Glypican-6 (GPC6), Homo sapiens [Q9Y625] (entries 1 to 172 of 344)

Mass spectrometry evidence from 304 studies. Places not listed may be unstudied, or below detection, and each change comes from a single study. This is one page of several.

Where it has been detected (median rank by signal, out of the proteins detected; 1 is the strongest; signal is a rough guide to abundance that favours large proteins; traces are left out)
- iPSC-derived cardioids [#370 of 4600 (1 study)]
- carotid atherosclerotic plaque [#380 of 4400 (1 study)]
- granulosa cells [#500 of 4000 (2 studies, 200 to 800)]
- carotid artery [#470 of 2200 (1 study)]
- femoral artery [#810 of 3600 (1 study)]
- occipital artery [#890 of 4200 (1 study)]
- teratoma [#830 of 3400 (1 study)]
- iPSC-derived skeletal muscle cells [#490 of 1200 (1 study)]
- A673 cells [#1300 of 6300 (1 study)]
- bile [#730 of 2000 (2 studies, 480 to 970)]
- temporal artery [#1100 of 4200 (1 study)]
- lentoid bodies [#1600 of 8700 (1 study)]
- thoracic aorta [#1400 of 6800 (1 study)]
- D283 Med cells [#1800 of 9600 (1 study)]
- COR-L24 cells [#1700 of 8500 (1 study)]
- meningioma [#890 of 2100 (1 study)]
- cytotrophoblast progenitor cells [#1100 of 2900 (1 study)]
- hESC-derived organoids [#1700 of 7200 (1 study)]
- WM239A cells [#1700 of 7200 (1 study)]
- prostate [#1000 of 2500 (1 study)]
- sperm [#1800 of 6800 (2 studies, 1300 to 2200)]
- 3D bone model [#1300 of 3300 (1 study)]
- iPSC-derived podocytes [#1300 of 3400 (1 study)]
- cultured adipocytes [#1700 of 6000 (1 study)]
- gastric tumor stroma [#880 of 1500 (1 study)]
- iPSC-derived cardiomyocytes [#1700 of 6000 (5 studies, 1100 to 2200)]
- skin fibroblasts [#1900 of 6700 (2 studies, 970 to 2800)]
- pericytes (Homo sapiens with Severe acute respiratory syndrome coronavirus 2) [#1900 of 6500 (1 study)]
- pericytes (Homo sapiens with Human immunodeficiency virus 1 with Severe acute respiratory syndrome coronavirus 2) [#2000 of 6500 (1 study)]
- induced hepatocytes [#1900 of 5900 (1 study)]
- giant cell tumor of bone cells [#2200 of 7000 (1 study)]
- astrocytes (Homo sapiens with Human immunodeficiency virus 1 with Severe acute respiratory syndrome coronavirus 2) [#2000 of 5600 (1 study)]
- brainstem organoids [#1500 of 3000 (1 study)]
- choroid plexus organoids [#2100 of 6300 (1 study)]
- infrarenal aorta [#1300 of 2300 (1 study)]
- osteoblasts [#2300 of 7100 (1 study)]
- Hep3B2.1-7 cells [#2200 of 6600 (1 study)]
- iPSC-derived cardiac cells [#2300 of 6800 (1 study)]
- SK-N-BE(2) cells [#2400 of 7600 (1 study)]
- meninges [#1500 of 2800 (2 studies, 1300 to 1700)]
- mitral valve [#1500 of 3000 (1 study)]
- astrocytes (Homo sapiens with Severe acute respiratory syndrome coronavirus 2) [#2100 of 5600 (1 study)]
- pericytes [#2300 of 6500 (1 study)]
- BT-549 cells [#2500 of 7200 (2 studies, 2400 to 2500)]
- RCC4 cells [#2300 of 6300 (1 study)]
- iPSC-derived astrocytes [#2400 of 6800 (4 studies, 700 to 2800)]
- cardiac organoids [#2100 of 5100 (2 studies, 1600 to 2600)]
- IMR-32 cells [#1700 of 3200 (1 study)]
- astrocytes [#2200 of 5600 (1 study)]
- differentiated neural progenitor cells [#2300 of 5900 (1 study)]
- synovial fibroblasts [#1400 of 2200 (1 study)]
- HFE145 cells [#1500 of 2400 (1 study)]
- stem cell-derived islets [#2100 of 4700 (1 study)]
- subcutaneous adipose tissue [#2000 of 3900 (1 study)]
- kidney organoids [#2000 of 4200 (1 study)]
- pancreatic duct-like organoids [#2000 of 3900 (1 study)]
- iPSC-derived myoblasts [#2400 of 5700 (1 study)]
- ovary [#1500 of 2300 (1 study)]
- NCI-H660 cells [#3100 of 9500 (1 study)]
- iPSC-derived astrocytes (Homo sapiens with JC polyomavirus) [#2900 of 7600 (1 study)]
- iPSC-derived midbrain progenitor cells [#2700 of 6700 (1 study)]
- coronary artery smooth muscle cells [#2000 of 3600 (2 studies, 1600 to 2400)]
- A549-hACE2 cells [#2700 of 6700 (1 study)]
- A-498 cells [#2900 of 7400 (1 study)]
- pheochromocytoma cells [#2000 of 3600 (1 study)]
- dental pulp stem cells [#2300 of 4400 (1 study)]
- myospheres [#1700 of 2500 (1 study)]
- soleus muscle [#2700 of 5800 (1 study)]
- embryoid bodies [#2400 of 4700 (1 study)]
- A549-hACE2 cells (Homo sapiens with Severe acute respiratory syndrome coronavirus 2) [#2900 of 6700 (1 study)]
- cholangiocytes [#3100 of 7500 (1 study)]
- SH-SY5Y cells [#3200 of 8100 (8 studies, middle half 2800 to 4400)]
- cerebral organoids [#2900 of 6100 (7 studies, 1600 to 3400)]
- midbrain organoids [#2900 of 6300 (1 study)]
- proximal tubular epithelial cells [#2900 of 6400 (1 study)]
- myotubes [#2200 of 3700 (2 studies, 1500 to 2900)]
- left atrium [#2700 of 5300 (1 study)]
- SaOS-2 cells [#3100 of 7000 (1 study)]
- stem cell-derived cardiomyocyte aggregates [#2300 of 4000 (1 study)]
- pancreatic tumor [#3400 of 8200 (2 studies, 3000 to 3800)]
- neural progenitor cells [#3200 of 7500 (2 studies, 2000 to 4500)]
- H4 cells [#2700 of 5100 (1 study)]
- OVCAR-3 cells [#3500 of 8700 (2 studies, 2600 to 4500)]
- iPSC-derived neurons [#3200 of 6900 (3 studies, 3000 to 4700)]
- HepG2 cells [#3300 of 7400 (12 studies, middle half 2700 to 3800)]
- osteosarcoma cells [#3300 of 7100 (1 study)]
- telencephalic organoids [#3000 of 5900 (1 study)]
- bile duct [#2700 of 4600 (1 study)]
- cortical organoids [#2300 of 3400 (1 study)]
- liver [#2800 of 4900 (11 studies, middle half 2700 to 3300)]
- induced neurons [#3600 of 7600 (3 studies, 2700 to 4600)]
- pancreatic islets [#3400 of 6900 (1 study)]
- right atrium [#3000 of 5300 (1 study)]
- MDA-MB-231 cells [#4000 of 9300 (3 studies, 2900 to 6300)]
- liver metastasis [#3500 of 7000 (1 study)]
- A549 cells [#3700 of 7900 (5 studies, 2700 to 5100)]
- iPSC-derived midbrain dopaminergic neurons [#3600 of 6800 (2 studies, 3200 to 4000)]
- pancreas [#3500 of 6400 (1 study)]
- pancreatic stroma [#3200 of 5300 (1 study)]
- U2OS cells [#3800 of 7300 (6 studies, 2000 to 4600)]
- kidney [#3500 of 6400 (1 study)]
- lung adenocarcinoma cells [#3800 of 7100 (2 studies, 3500 to 4000)]
- A375 cells [#3300 of 5400 (2 studies, 2700 to 3800)]
- Huh7 cells (Homo sapiens with Severe acute respiratory syndrome coronavirus 2) [#3900 of 7600 (1 study)]
- brain organoids (Homo sapiens with Oropouche virus) [#3300 of 5200 (1 study)]
- cancer-associated fibroblasts [#3600 of 6400 (1 study)]
- U-87 MG cells [#3500 of 5700 (2 studies, 2100 to 4900)]
- BT40 cells [#3100 of 4600 (1 study)]
- colorectal tumor [#4600 of 10000 (1 study)]
- Mast97 cells [#4400 of 8700 (1 study)]
- iPSC-derived macrophages [#4500 of 9100 (1 study)]
- ovarian tumor [#4100 of 7700 (2 studies, 3000 to 5200)]
- dermal fibroblasts [#3600 of 5900 (3 studies, 1500 to 3600)]
- fibroblasts [#3700 of 6100 (2 studies, 2900 to 4400)]
- lung tumor [#3600 of 5900 (2 studies, 2700 to 4600)]
- Merkel cell carcinoma xenograft tumor (Homo sapiens with Mus musculus) [#4900 of 11000 (1 study)]
- embryonic stem cells [#4600 of 9300 (2 studies, 4500 to 4600)]
- medulloblastoma [#4300 of 8200 (1 study)]
- breast [#4100 of 7300 (1 study)]
- medulloblastoma tumor [#4400 of 8300 (1 study)]
- mesangial cells [#4000 of 6800 (1 study)]
- prostate cancer cells [#4800 of 9600 (1 study)]
- bone marrow mesenchymal stem cells [#4100 of 7100 (1 study)]
- Huh7 cells [#4400 of 7900 (6 studies, 3900 to 5100)]
- A549 cells (Homo sapiens with Simian adenovirus Y25 with Severe acute respiratory syndrome coronavirus 2) [#3900 of 6400 (1 study)]
- renal proximal tubular epithelial cells [#4300 of 7500 (1 study)]
- blastocyst [#3800 of 5800 (1 study)]
- TT cells [#4500 of 8100 (1 study)]
- PEO1 cells [#4000 of 6300 (1 study)]
- AMO-1 cells [#3700 of 5300 (1 study)]
- 1321N1 cells [#5200 of 11000 (1 study)]
- BE(2)-C cells [#4400 of 7400 (1 study)]
- valve interstitial cells [#4400 of 7600 (1 study)]
- HFFF-TERT fibroblasts (Homo sapiens with human cytomegalovirus) [#4300 of 7300 (1 study)]
- renal proximal tubular epithelial cells (Homo sapiens with BK polyomavirus) [#4400 of 7500 (1 study)]
- KYSE-270 cells [#4800 of 8300 (1 study)]
- HAP1 cells [#4600 of 7800 (2 studies, 3800 to 5500)]
- retinal pigment epithelium [#4400 of 7100 (1 study)]
- pancreatic neuroendocrine neoplasm [#4400 of 7000 (1 study)]
- KCNR cells [#5000 of 8700 (1 study)]
- articular chondrocytes [#4500 of 7200 (1 study)]
- IMR-90 cells [#4600 of 7500 (1 study)]
- lung [#5300 of 9800 (2 studies, 4300 to 6300)]
- foreskin fibroblasts [#5100 of 9000 (1 study)]
- 293T cells [#4700 of 7600 (1 study)]
- MCF7 cells [#4600 of 7000 (4 studies, 3700 to 4800)]
- HFFF-TERT fibroblasts (Homo sapiens with Human betaherpesvirus 5) [#4300 of 6200 (1 study)]
- QBI-293 cells [#4600 of 7000 (1 study)]
- SNU-423 cells [#4400 of 6600 (1 study)]
- iPSC-derived neural cells [#5000 of 8300 (1 study)]
- Huh7 cells (Homo sapiens with SARS coronavirus) [#4400 of 6500 (1 study)]
- 293T cells (Homo sapiens with Severe acute respiratory syndrome coronavirus 2) [#4800 of 7600 (1 study)]
- HEK293T cells [#5000 of 8300 (8 studies, middle half 4400 to 5700)]
- induced pluripotent stem cells [#5000 of 7900 (5 studies, 2900 to 6000)]
- head and neck squamous cell carcinoma tumor [#5400 of 9200 (1 study)]
- T47D cells [#4700 of 6900 (1 study)]
- organotypic epidermis [#4600 of 6700 (1 study)]
- HEK293 cells [#5400 of 8700 (3 studies, 4500 to 5700)]
- SU.86.86 cells [#5100 of 7900 (1 study)]
- MAST109 cells [#5700 of 8700 (1 study)]
- HT-1080 cells [#5600 of 8200 (1 study)]
- iPSC-derived dopaminergic neurons [#6100 of 8800 (1 study)]
- SK-MEL-28 cells [#6900 of 11000 (1 study)]

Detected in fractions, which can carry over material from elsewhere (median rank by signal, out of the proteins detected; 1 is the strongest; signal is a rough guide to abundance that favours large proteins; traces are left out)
- pancreatic stellate cells, cell surface [#190 of 1800 (1 study)]
- iPSC-derived astrocytes, extracellular vesicles [#270 of 3600 (1 study)]
- KG-1a cells, SMA-resistant membranes [#240 of 2700 (1 study)]
- L363 cells, cell surface [#260 of 3000 (1 study)]
- AMO-1 cells, cell surface [#280 of 3400 (1 study)]
- SH-SY5Y cells, cell surface [#240 of 2300 (1 study)]
- SH-SY5Y cells, plasma membrane [#400 of 4600 (1 study)]
- NLF cells, plasma membrane [#420 of 4300 (1 study)]
- NB-19 cells, culture medium [#210 of 750 (1 study)]